infB, Translation initiation factor IF-2, Pseudomonas aeruginosa

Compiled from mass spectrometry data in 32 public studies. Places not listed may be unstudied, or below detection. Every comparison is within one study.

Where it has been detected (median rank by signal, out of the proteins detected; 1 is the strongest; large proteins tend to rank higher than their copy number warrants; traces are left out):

* cultured cells (Pseudomonas aeruginosa with Pseudomonas phage phiKZ) | no. 68 of 3000 (2 studies, 64 to 73)
* cultured cells | no. 120 of 2400 (23 studies, middle half 53 to 200)
* intracellular in epithelial cells (Pseudomonas aeruginosa with Homo sapiens) | no. 160 of 4200 (1 study)
* cultured cells (Pseudomonas aeruginosa with Achromobacter xylosoxidans) | no. 190 of 840 (1 study)
* cultured cells (Pseudomonas aeruginosa with Pseudomonas phage WCHPA-P1) | no. 500 of 3400 (1 study)
* pellicle biofilm | no. 1100 of 1800 (1 study)

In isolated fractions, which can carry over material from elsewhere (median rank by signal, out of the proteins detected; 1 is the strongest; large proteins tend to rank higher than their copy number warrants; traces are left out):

* cultured cells, cell surface | no. 15 of 930 (1 study)
* cultured cells, polyphosphate granule-enriched pellet | no. 22 of 720 (1 study)
* cultured cells, culture medium | no. 76 of 400 (2 studies, 64 to 89)
* cultured cells, soluble fraction | no. 190 of 2200 (1 study)
* cultured cells, extracellular vesicles | no. 190 of 1500 (2 studies, 76 to 300)
* cultured cells, membranes | no. 410 of 3600 (1 study)

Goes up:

* Pseudomonas aeruginosa cultured in LB medium to early stationary phase; oxaborole-resistant mutant 11 vs wild type: 1.5-fold (n=4)
* Pseudomonas aeruginosa UCBPP-PA14 cells in MOPS minimal medium; nutrient-replete growth vs 48 h nitrogen starvation: 2.5-fold (n=4)

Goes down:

* Pseudomonas aeruginosa PA14 liquid cultures; 6 h vs 1 h of growth: 1.6-fold (n=4)
* Pseudomonas aeruginosa PA14 liquid cultures; 10 h vs 1 h of growth: 1.8-fold (n=4)